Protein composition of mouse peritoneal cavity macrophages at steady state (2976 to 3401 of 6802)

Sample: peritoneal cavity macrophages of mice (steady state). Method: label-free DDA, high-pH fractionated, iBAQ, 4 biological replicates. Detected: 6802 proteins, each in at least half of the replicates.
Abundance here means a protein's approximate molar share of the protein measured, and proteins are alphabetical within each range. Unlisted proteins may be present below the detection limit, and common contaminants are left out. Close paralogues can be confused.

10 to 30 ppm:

| Gene name | Protein name |
| --- | --- |
| Aagab | Alpha- and gamma-adaptin-binding protein p34 |
| Aak1 | AP2-associated protein kinase 1 |
| Abca1 | Phospholipid-transporting ATPase ABCA1 |
| Acot2 | Acyl-coenzyme A thioesterase 2, mitochondrial |
| Acox3 | Peroxisomal acyl-coenzyme A oxidase 3 |
| Acyp2 | Acylphosphatase-2 |
| Afap1l1 | Actin filament-associated protein 1-like 1 |
| Agfg2 | Arf-GAP domain and FG repeat-containing protein 2 |
| Agpat3 | 1-acyl-sn-glycerol-3-phosphate acyltransferase gamma |
| Akap1 | A-kinase anchor protein 1, mitochondrial |
| Akap13 | A-kinase anchor protein 13 |
| Akap8 | A-kinase anchor protein 8 |
| Alad | Delta-aminolevulinic acid dehydratase |
| Alcam | CD166 antigen |
| Aldh1b1 | Aldehyde dehydrogenase X, mitochondrial |
| Alg2 | Alpha-1,3/1,6-mannosyltransferase ALG2 |
| Anks1a | Ankyrin repeat and SAM domain-containing protein 1A |
| Ap4s1 | AP-4 complex subunit sigma-1 |
| Apaf1 | Apoptotic protease-activating factor 1 |
| Arglu1 | Arginine and glutamate-rich protein 1 |
| Arhgef7 | Rho guanine nucleotide exchange factor 7 |
| Armc8 | Armadillo repeat-containing protein 8 |
| Atxn10 | Ataxin-10 |
| Bcas3 | BCAS3 microtubule associated cell migration factor |
| Bop1 | Ribosome biogenesis protein BOP1 |
| Brd4 | Bromodomain-containing protein 4 |
| Bud23 | 18S rRNA (guanine-N(7))-methyltransferase |
| Capn5 | Calpain-5 |
| Cavin1 | Caveolae-associated protein 1 |
| Ccdc127 | Coiled-coil domain-containing protein 127 |
| Ccdc167 | Coiled-coil domain-containing protein 167 |
| Ccdc88b | Coiled-coil domain-containing protein 88B |
| Cd244 | Natural killer cell receptor 2B4 |
| Cd82 | CD82 antigen |
| Cd99 | CD99 antigen |
| Cdc16 | Cell division cycle protein 16 homolog |
| Cdc42ep4 | Cdc42 effector protein 4 |
| Cdk1 | Cyclin-dependent kinase 1 |
| Cdk11b | Cyclin-dependent kinase 11B |
| Cdk6 | Cyclin-dependent kinase 6 |
| Cdkn1b | Cyclin-dependent kinase inhibitor 1B |
| Cdkn2c | Cyclin-dependent kinase 4 inhibitor C |
| Cert1 | Ceramide transfer protein |
| Cfl2 | Cofilin-2 |
| Chchd6 | MICOS complex subunit Mic25 |
| Chn2 | Beta-chimaerin |
| Clasp2 | CLIP-associating protein 2 |
| Clcn7 | H(+)/Cl(-) exchange transporter 7 |
| Clpx | ATP-dependent clpX-like chaperone, mitochondrial |
| Cnn2 | Calponin-2 |
| Cnot2 | CCR4-NOT transcription complex subunit 2 |
| Coa7 | Cytochrome c oxidase assembly factor 7 |
| Cog3 | Conserved oligomeric Golgi complex subunit 3 |
| Cog6 | Conserved oligomeric Golgi complex subunit 6 |
| Cog7 | Conserved oligomeric Golgi complex subunit 7 |
| Colec12 | Collectin-12 |
| Cpne2 | Copine-2 |
| Cpped1 | Serine/threonine-protein phosphatase CPPED1 |
| Cpsf2 | Cleavage and polyadenylation specificity factor subunit 2 |
| Csf2ra | Granulocyte-macrophage colony-stimulating factor receptor subunit alpha |
| Cstf2t | Cleavage stimulation factor subunit 2 tau variant |
| Ctcf | Transcriptional repressor CTCF |
| Ctnna1 | Catenin alpha-1 |
| Ctsl | Procathepsin L |
| Cttn | Src substrate cortactin |
| Cuedc2 | CUE domain-containing protein 2 |
| Cul2 | Cullin-2 |
| Cutc | Copper homeostasis protein cutC homolog |
| Cwc15 | Spliceosome-associated protein CWC15 homolog |
| Cwf19l1 | CWF19-like protein 1 |
| Cyb561a3 | Lysosomal membrane ascorbate-dependent ferrireductase CYB561A3 |
| Dap3 | Small ribosomal subunit protein mS29 |
| Dapk1 | Death-associated protein kinase 1 |
| Dcp1a | mRNA-decapping enzyme 1A |
| Ddx18 | ATP-dependent RNA helicase DDX18 |
| Ddx31 | ATP-dependent DNA helicase DDX31 |
| Dennd4a | DENN domain containing 4A |
| Deptor | DEP domain-containing mTOR-interacting protein |
| Dgkz | Diacylglycerol kinase zeta |
| Dhfr | Dihydrofolate reductase |
| Dnajb4 | DnaJ homolog subfamily B member 4 |
| Dnajc1 | DnaJ homolog subfamily C member 1 |
| Dnajc11 | DnaJ homolog subfamily C member 11 |
| Dnajc19 | Mitochondrial import inner membrane translocase subunit TIM14 |
| Dnajc24 | DnaJ homolog subfamily C member 24 |
| Dnm1 | Dynamin-1 |
| Dock11 | Dedicator of cytokinesis protein 11 |
| Dock5 | Dedicator of cytokinesis protein 5 |
| Dpy19l1 | Protein C-mannosyl-transferase DPY19L1 |
| Dtd1 | D-aminoacyl-tRNA deacylase 1 |
| Ear2 | Eosinophil cationic protein 2 |
| Echdc1 | Ethylmalonyl-CoA decarboxylase |
| Eef1akmt4-Ece2 | EEF1AKMT4-ECE2 readthrough transcript protein |
| Eef2k | Eukaryotic elongation factor 2 kinase |
| Efr3a | Protein EFR3 homolog A |
| Ehbp1l1 | EH domain-binding protein 1-like protein 1 |
| Eif4ebp1 | Eukaryotic translation initiation factor 4E-binding protein 1 |
| Elp1 | Elongator complex protein 1 |
| Elp2 | Elongator complex protein 2 |
| Emc7 | Endoplasmic reticulum membrane protein complex subunit 7 |
| Eml3 | Echinoderm microtubule-associated protein-like 3 |
| Endog | Endonuclease G, mitochondrial |
| Epha2 | Ephrin type-A receptor 2 |
| Ercc2 | General transcription and DNA repair factor IIH helicase subunit XPD |
| Erg28 | Ergosterol biosynthetic protein 28 homolog |
| Fadd | FAS-associated death domain protein |
| Faim | Fas apoptotic inhibitory molecule 1 |
| Fam107b | Protein FAM107B |
| Fam114a2 | Protein FAM114A2 |
| Fam120b | Constitutive coactivator of peroxisome proliferator-activated receptor gamma |
| Fam177a1 | Protein FAM177A1 |
| Fam91a1 | Protein FAM91A1 |
| Fbxl20 | F-box/LRR-repeat protein 20 |
| Ferry3 | FERRY endosomal RAB5 effector complex subunit 3 |
| Fgfr1 | Fibroblast growth factor receptor 1 |
| Fgfr1op2 | FGFR1 oncogene partner 2 homolog |
| Fhod1 | FH1/FH2 domain-containing protein 1 |
| Fmr1 | Fragile X messenger ribonucleoprotein 1 |
| Fndc3a | Fibronectin type-III domain-containing protein 3A |
| Fndc3b | Fibronectin type III domain-containing protein 3B |
| Fpr1 | fMet-Leu-Phe receptor |
| Frmd8 | FERM domain-containing protein 8 |
| Fuca1 | Tissue alpha-L-fucosidase |
| Fut8 | Alpha-(1,6)-fucosyltransferase |
| Fyco1 | FYVE and coiled-coil domain-containing protein 1 |
| Fyn | Tyrosine-protein kinase Fyn |
| Galnt1 | Polypeptide N-acetylgalactosaminyltransferase 1 |
| Galnt7 | N-acetylgalactosaminyltransferase 7 |
| Ganc | Neutral alpha-glucosidase C |
| Garnl3 | GTPase-activating Rap/Ran-GAP domain-like protein 3 |
| Gata6 | Transcription factor GATA-6 |
| Gatad2a | Transcriptional repressor p66 alpha |
| Gclm | Glutamate--cysteine ligase regulatory subunit |
| Gcsh | Glycine cleavage system H protein, mitochondrial |
| Gdap2 | Ganglioside-induced differentiation-associated protein 2 |
| Gga3 | ADP-ribosylation factor-binding protein GGA3 |
| Ggh | Gamma-glutamyl hydrolase |
| Gla | Alpha-galactosidase A |
| Golga2 | Golgin subfamily A member 2 |
| Golm1 | Golgi membrane protein 1 |
| Gpkow | G-patch domain and KOW motifs-containing protein |
| Grk5 | G protein-coupled receptor kinase 5 |
| Gsk3a | Glycogen synthase kinase-3 alpha |
| Gss | Glutathione synthetase |
| Gstt2 | Glutathione S-transferase theta-2 |
| Gstz1 | Maleylacetoacetate isomerase |
| Gtf2f2 | General transcription factor IIF subunit 2 |
| Gtpbp1 | GTP-binding protein 1 |
| Hdac10 | Polyamine deacetylase HDAC10 |
| Hdgfl2 | Hepatoma-derived growth factor-related protein 2 |
| Hdhd5 | Haloacid dehalogenase-like hydrolase domain-containing 5 |
| Hectd3 | E3 ubiquitin-protein ligase HECTD3 |
| Hemk2 | Methyltransferase HEMK2 |
| Hopx | Homeodomain-only protein |
| Hp | Haptoglobin |
| Htatsf1 | 17S U2 SnRNP complex component HTATSF1 |
| Icam1 | Intercellular adhesion molecule 1 |
| Idi1 | Isopentenyl-diphosphate Delta-isomerase 1 |
| Ifih1 | Interferon-induced helicase C domain-containing protein 1 |
| Ighv1-42 | Immunoglobulin heavy variable V1-42 |
| Ilvbl | 2-hydroxyacyl-CoA lyase 2 |
| Inpp5k | Inositol polyphosphate 5-phosphatase K |
| Ipo9 | Importin-9 |
| Irf3 | Interferon regulatory factor 3 |
| Isy1 | Pre-mRNA-splicing factor ISY1 homolog |
| Itgb7 | Integrin beta-7 |
| Itprid2 | Protein ITPRID2 |
| Kdm1a | Lysine-specific histone demethylase 1A |
| Kpna2 | Importin subunit alpha-1 |
| Larp4b | La-related protein 4B |
| Lcmt1 | Leucine carboxyl methyltransferase 1 |
| Lemd2 | LEM domain-containing protein 2 |
| Lgmn | Legumain |
| Limd2 | LIM domain-containing protein 2 |
| Lman2l | VIP36-like protein |
| Lrch3 | DISP complex protein LRCH3 |
| Lrrfip1 | Leucine-rich repeat flightless-interacting protein 1 |
| Lsm12 | Protein LSM12 |
| Luc7l | Putative RNA-binding protein Luc7-like 1 |
| Lyar | Cell growth-regulating nucleolar protein |
| Mafb | Transcription factor MafB |
| Manba | Beta-mannosidase |
| Marchf5 | E3 ubiquitin-protein ligase MARCHF5 |
| Mbnl2 | Muscleblind-like protein 2 |
| Mcmbp | Mini-chromosome maintenance complex-binding protein |
| Mctp1 | Multiple C2 and transmembrane domain-containing protein 1 |
| Mcur1 | Mitochondrial calcium uniporter regulator 1 |
| Mfsd5 | Molybdate-anion transporter |
| Mgat1 | Alpha-1,3-mannosyl-glycoprotein 2-beta-N-acetylglucosaminyltransferase |
| Mgst3 | Glutathione S-transferase 3, mitochondrial |
| Milr1 | Allergin-1 |
| Mitf | Microphthalmia-associated transcription factor |
| Mknk1 | MAP kinase-interacting serine/threonine-protein kinase 1 |
| Mlkl | Mixed lineage kinase domain-like protein |
| Morc3 | MORC family CW-type zinc finger protein 3 |
| Mpv17 | Mitochondrial inner membrane protein Mpv17 |
| Mrpl11 | Large ribosomal subunit protein uL11m |
| Mrpl14 | Large ribosomal subunit protein uL14m |
| Mrpl18 | Large ribosomal subunit protein uL18m |
| Mrpl21 | Large ribosomal subunit protein bL21m |
| Mrpl22 | Large ribosomal subunit protein uL22m |
| Mrpl28 | Large ribosomal subunit protein bL28m |
| Mrpl46 | Large ribosomal subunit protein mL46 |
| Mrpl49 | Large ribosomal subunit protein mL49 |
| Mrps21 | Small ribosomal subunit protein bS21m |
| Mrps26 | Small ribosomal subunit protein mS26 |
| Mrps27 | Small ribosomal subunit protein mS27 |
| Mrrf | Ribosome-recycling factor, mitochondrial |
| Msi2 | RNA-binding protein Musashi homolog 2 |
| Mtfr1l | Mitochondrial fission regulator 1-like |
| Mthfr | Methylenetetrahydrofolate reductase (NADPH) |
| Mtmr9 | Myotubularin-related protein 9 |
| Mtres1 | Mitochondrial transcription rescue factor 1 |
| Myd88 | Myeloid differentiation primary response protein MyD88 |
| Myh14 | Myosin-14 |
| Myo5a | Unconventional myosin-Va |
| Myo9b |  |
| Naa20 | N-alpha-acetyltransferase 20 |
| Nadk2 | NAD kinase 2, mitochondrial |
| Nat10 | RNA cytidine acetyltransferase |
| Ncbp2 | Nuclear cap-binding protein subunit 2 |
| Ncoa4 | Nuclear receptor coactivator 4 |
| Ndrg3 | Protein NDRG3 |
| Ndufaf7 | Protein arginine methyltransferase NDUFAF7, mitochondrial |
| Ndufb11 | NADH dehydrogenase [ubiquinone] 1 beta subcomplex subunit 11, mitochondrial |
| Nelfa | Negative elongation factor A |
| Nfkb2 | Nuclear factor NF-kappa-B p100 subunit |
| Nhlrc2 | NHL repeat-containing protein 2 |
| Nkiras2 | NF-kappa-B inhibitor-interacting Ras-like protein 2 |
| Nlrx1 | NLR family member X1 |
| Nmnat3 | Nicotinamide/nicotinic acid mononucleotide adenylyltransferase 3 |
| Noc2l | Nucleolar complex protein 2 homolog |
| Npc1 | NPC intracellular cholesterol transporter 1 |
| Nrf1 | Nuclear respiratory factor 1 |
| Nrp1 | Neuropilin-1 |
| Nrros | Transforming growth factor beta activator LRRC33 |
| Nsdhl | Sterol-4-alpha-carboxylate 3-dehydrogenase, decarboxylating |
| Nubp1 | Cytosolic Fe-S cluster assembly factor NUBP1 |
| Nubp2 | Cytosolic Fe-S cluster assembly factor NUBP2 |
| Numbl | Numb-like protein |
| Nup153 | Nuclear pore complex protein Nup153 |
| Nup88 | Nuclear pore complex protein Nup88 |
| Nxf1 | Nuclear RNA export factor 1 |
| Oas3 | 2'-5'-oligoadenylate synthase 3 |
| Osbpl8 | Oxysterol-binding protein-related protein 8 |
| Otud6b | Deubiquitinase OTUD6B |
| Oxr1 | Oxidation resistance protein 1 |
| P10404 | MLV-related proviral Env polyprotein |
| P2rx1 | P2X purinoceptor 1 |
| Pabpc4 | Polyadenylate-binding protein |
| Paf1 | RNA polymerase II-associated factor 1 homolog |
| Pafah1b3 | Platelet-activating factor acetylhydrolase IB subunit alpha1 |
| Papola | Poly(A) polymerase alpha |
| Parn | Poly(A)-specific ribonuclease PARN |
| Parp3 | Protein mono-ADP-ribosyltransferase PARP3 |
| Pcid2 | PCI domain-containing protein 2 |
| Pdk3 | [Pyruvate dehydrogenase (acetyl-transferring)] kinase isozyme 3, mitochondrial |
| Peak1 | Inactive tyrosine-protein kinase PEAK1 |
| Pfkm | ATP-dependent 6-phosphofructokinase, muscle type |
| Pggt1b | Geranylgeranyl transferase type-1 subunit beta |
| Pgm2l1 | Glucose 1,6-bisphosphate synthase |
| Pi4ka | Phosphatidylinositol 4-kinase alpha |
| Pigk | GPI-anchor transamidase |
| Pigt | GPI-anchor transamidase component PIGT |
| Pigu | GPI-anchor transamidase component PIGU |
| Pik3c3 | Phosphatidylinositol 3-kinase catalytic subunit type 3 |
| Pik3r1 | Phosphatidylinositol 3-kinase regulatory subunit alpha |
| Pilra | Paired immunoglobulin-like type 2 receptor alpha |
| Pip5k1c | Phosphatidylinositol 4-phosphate 5-kinase type-1 gamma |
| Pla2g7 | Platelet-activating factor acetylhydrolase |
| Plcb3 | 1-phosphatidylinositol 4,5-bisphosphate phosphodiesterase beta-3 |
| Plgrkt | Plasminogen receptor (KT) |
| Plod1 | Procollagen-lysine,2-oxoglutarate 5-dioxygenase 1 |
| Plscr3 | Phospholipid scramblase 3 |
| Pnpo | Pyridoxine-5'-phosphate oxidase |
| Ppil4 | Peptidyl-prolyl cis-trans isomerase-like 4 |
| Ppm1f | Protein phosphatase 1F |
| Ppp3cb | Serine/threonine-protein phosphatase 2B catalytic subunit beta isoform |
| Ppp4r2 | Serine/threonine-protein phosphatase 4 regulatory subunit 2 |
| Ppp4r3b | Serine/threonine-protein phosphatase 4 regulatory subunit 3B |
| Praf2 | PRA1 family protein 2 |
| Prune1 | Exopolyphosphatase PRUNE1 |
| Psip1 | PC4 and SFRS1-interacting protein |
| Psph | Phosphoserine phosphatase |
| Ptpn9 | Tyrosine-protein phosphatase non-receptor type 9 |
| Pum1 | Pumilio homolog 1 |
| Qpctl | Glutaminyl-peptide cyclotransferase-like protein |
| Qrich1 | Transcriptional regulator QRICH1 |
| Qtrt1 | Queuine tRNA-ribosyltransferase catalytic subunit 1 |
| Rab11a | Ras-related protein Rab-11A |
| Rab12 | Ras-related protein Rab-12 |
| Rab22a | Ras-related protein Rab-22A |
| Rab24 | Ras-related protein Rab-24 |
| Rab3a | Ras-related protein Rab-3A |
| Rab43 | Ras-related protein Rab-43 |
| Rabggta | Geranylgeranyl transferase type-2 subunit alpha |
| Ranbp9 | Ran-binding protein 9 |
| Rbbp5 | Retinoblastoma-binding protein 5 |
| Rbck1 | RanBP-type and C3HC4-type zinc finger-containing protein 1 |
| Rbm12 | RNA-binding protein 12 |
| Rbm22 | Pre-mRNA-splicing factor RBM22 |
| Rbm26 | RNA-binding protein 26 |
| Rbm47 | RNA-binding protein 47 |
| Rbsn | Rabenosyn-5 |
| Rcbtb2 | RCC1 and BTB domain-containing protein 2 |
| Rfc4 | Replication factor C subunit 4 |
| Rhot2 | Mitochondrial Rho GTPase 2 |
| Rmc1 | Regulator of MON1-CCZ1 complex |
| Rnaseh2a | Ribonuclease H2 subunit A |
| Rnasel | 2-5A-dependent ribonuclease |
| Rnf114 | E3 ubiquitin-protein ligase RNF114 |
| Rpa1 | Replication protein A 70 kDa DNA-binding subunit |
| Rpa2 | Replication protein A 32 kDa subunit |
| Rrs1 | Ribosome biogenesis regulatory protein homolog |
| Rsrc1 | Serine/Arginine-related protein 53 |
| Rtf1 | RNA polymerase-associated protein RTF1 homolog |
| Rwdd4 | RWD domain-containing protein 4 |
| Scrn3 | Secernin-3 |
| Scyl2 | SCY1-like protein 2 |
| Sec24d | SEC24 homolog D, COPII coat complex component |
| Seh1l | Nucleoporin SEH1 |
| Selenoo | Protein adenylyltransferase SelO, mitochondrial |
| Serf2/Serf1 | Small EDRK-rich factor 2 |
| Setd7 | Histone-lysine N-methyltransferase SETD7 |
| Setx | Probable helicase senataxin |
| Sfxn2 | Sideroflexin-2 |
| Sgk3 | Serine/threonine-protein kinase Sgk3 |
| Sh3glb2 | Endophilin-B2 |
| Sh3tc1 | SH3 domain and tetratricopeptide repeats 1 |
| Sidt2 | SID1 transmembrane family member 2 |
| Sin3a | Paired amphipathic helix protein Sin3a |
| Sipa1 | Signal-induced proliferation-associated protein 1 |
| Slc11a1 | Natural resistance-associated macrophage protein 1 |
| Slc12a6 | Solute carrier family 12 member 6 |
| Slc15a4 | Solute carrier family 15 member 4 |
| Slc16a1 | Monocarboxylate transporter 1 |
| Slc16a3 | Monocarboxylate transporter 4 |
| Slc25a45 | Solute carrier family 25 member 45 |
| Slc27a4 | Long-chain fatty acid transport protein 4 |
| Slc43a2 | Large neutral amino acids transporter small subunit 4 |
| Slc44a2 | Choline transporter-like protein 2 |
| Slfn5 | Schlafen family member 5 |
| Slmap | Sarcolemmal membrane-associated protein |
| Sltm | SAFB-like transcription modulator |
| Smim12 | Small integral membrane protein 12 |
| Snrnp27 | U4/U6.U5 small nuclear ribonucleoprotein 27 kDa protein |
| Son | Protein SON |
| Sorcs2 | VPS10 domain-containing receptor SorCS2 |
| Spag9 | C-Jun-amino-terminal kinase-interacting protein 4 |
| Spart | Spartin |
| Sqstm1 | Sequestosome-1 |
| Srd5a3 | Polyprenal reductase |
| Srp19 | Signal recognition particle 19 kDa protein |
| Ssu72 | RNA polymerase II subunit A C-terminal domain phosphatase SSU72 |
| St3gal5 | Lactosylceramide alpha-2,3-sialyltransferase |
| Stag1 | Cohesin subunit SA-1 |
| Stam | Signal transducing adapter molecule 1 |
| Stard3 | StAR-related lipid transfer protein 3 |
| Sting1 | Stimulator of interferon genes protein |
| Strn4 | Striatin-4 |
| Stub1 | E3 ubiquitin-protein ligase CHIP |
| Stx11 | Syntaxin-11 |
| Supt4h1b/Supt4h1a | Transcription elongation factor SPT4-B |
| Swi5 | DNA repair protein SWI5 homolog |
| Tacc1 | Transforming acidic coiled-coil-containing protein 1 |
| Tamm41 | Phosphatidate cytidylyltransferase, mitochondrial |
| Tbc1d17 | TBC1 domain family member 17 |
| Tbcc | Tubulin-specific chaperone C |
| Tbck | TBC domain-containing protein kinase-like protein |
| Tbk1 | Serine/threonine-protein kinase TBK1 |
| Tfe3 | Transcription factor E3 |
| Thoc1 | THO complex subunit 1 |
| Timm10 | Mitochondrial import inner membrane translocase subunit Tim10 |
| Tiprl | TIP41-like protein |
| Tln2 | Talin-2 |
| Tlr2 | Toll-like receptor 2 |
| Tmem165 | Putative divalent cation/proton antiporter TMEM165 |
| Tmem175 | Endosomal/lysosomal proton channel TMEM175 |
| Tmem230 | Transmembrane protein 230 |
| Tmem63a | Mechanosensitive cation channel TMEM63A |
| Tmem65 | Transmembrane protein 65 |
| Tmx2 | Thioredoxin-related transmembrane protein 2 |
| Tor1a | Torsin-1A |
| Tprkb | EKC/KEOPS complex subunit Tprkb |
| Tpsb2 | Tryptase beta-2 |
| Trappc11 | Trafficking protein particle complex subunit 11 |
| Trappc9 | Trafficking protein particle complex subunit 9 |
| Triap1 | TP53-regulated inhibitor of apoptosis 1 |
| Trim14 | Tripartite motif-containing protein 14 |
| Trim65 | E3 ubiquitin-protein ligase TRIM65 |
| Trip12 | E3 ubiquitin-protein ligase TRIP12 |
| Trmt2a | tRNA (uracil-5-)-methyltransferase homolog A |
| Tsr1 | Pre-rRNA-processing protein TSR1 homolog |
| Tsr2 | Pre-rRNA-processing protein TSR2 homolog |
| Ttll12 | Tubulin--tyrosine ligase-like protein 12 |
| Tut7 | Terminal uridylyltransferase 7 |
| Ube2e3 | Ubiquitin-conjugating enzyme E2 E3 |
| Ube2h | Ubiquitin-conjugating enzyme E2 H |
| Ubfd1 | Ubiquitin domain-containing protein UBFD1 |
| Ubl7 | Ubiquitin-like protein 7 |
| Ubp1 | Upstream-binding protein 1 |
| Ubr4 | E3 ubiquitin-protein ligase UBR4 |
| Umps | Uridine 5'-monophosphate synthase |
| Unc119b | Protein unc-119 homolog B |
| Uox | Uricase |
| Upf3b | UPF3 regulator of nonsense transcripts homolog B (yeast) |
| Use1 | Vesicle transport protein USE1 |
| Usp15 | Ubiquitin carboxyl-terminal hydrolase 15 |
| Usp47 | Ubiquitin carboxyl-terminal hydrolase 47 |
| Utp11 | Probable U3 small nucleolar RNA-associated protein 11 |
| Uxs1 | UDP-glucuronic acid decarboxylase 1 |
| Vav3 | Guanine nucleotide exchange factor VAV3 |
| Vcpip1 | Deubiquitinating protein VCPIP1 |
| Vps33b | Vacuolar protein sorting-associated protein 33B |
| Vps37b | Vacuolar protein sorting-associated protein 37B |
| Vps37c | Vacuolar protein sorting-associated protein 37C |
| Vps41 | Vacuolar protein sorting-associated protein 41 homolog |
| Wdr13 | WD repeat-containing protein 13 |
| Wdr45b | WD repeat domain phosphoinositide-interacting protein 3 |
| Wdr91 | WD repeat-containing protein 91 |
| Wtap | Pre-mRNA-splicing regulator WTAP |
| Xab2 | Pre-mRNA-splicing factor SYF1 |
| Ythdf2 | YTH domain-containing family protein 2 |
| Zbtb38 | Zinc finger and BTB domain-containing protein 38 |
| Znf326 | DBIRD complex subunit ZNF326 |
| Znf830 | Zinc finger protein 830 |